## PCSK1N, PCSK1N protein in Bos taurus [A4IFR2]

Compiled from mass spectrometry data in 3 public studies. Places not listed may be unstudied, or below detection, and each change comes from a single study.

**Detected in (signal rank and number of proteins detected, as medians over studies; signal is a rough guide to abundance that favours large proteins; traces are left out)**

anterior pituitary — rank 190 of 3800 (1 study)
arcuate nucleus — rank 430 of 4300 (1 study)
vitreous humor — rank 380 of 1200 (1 study)